**SPTB (Spectrin beta chain), Macaca mulatta [A0A1D5Q6B2]**

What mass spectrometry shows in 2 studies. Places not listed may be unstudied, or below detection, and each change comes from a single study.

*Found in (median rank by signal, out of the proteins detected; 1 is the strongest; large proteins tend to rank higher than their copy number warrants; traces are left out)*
  femoral vein — #290 of 3300 (1 study)
  femoral artery — #670 of 3500 (1 study)
  heart — #920 of 3300 (1 study)
  carotid artery — #1200 of 4500 (1 study)
  lung — #1400 of 6200 (1 study)
  spleen — #1700 of 6400 (1 study)
  skeletal muscle — #1200 of 2000 (1 study)
  aortic arch — #2100 of 4800 (1 study)
  facial skin — #1900 of 3400 (1 study)
  pituitary gland — #2900 of 7200 (1 study)
  kidney — #2800 of 5900 (1 study)
  hippocampus — #3100 of 5800 (1 study)
  adrenal gland — #3400 of 7100 (1 study)
  supramarginal gyrus — #3200 of 6200 (1 study)
  frontal pole — #3200 of 6000 (1 study)
  superior temporal gyrus — #3200 of 6000 (1 study)
  skin of back — #3600 of 5300 (1 study)
  hypothalamus — #3900 of 6100 (1 study)

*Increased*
  water-insoluble vs water-soluble fraction, young — lens nucleus of female rhesus macaques — quantified only in young insoluble (n=4)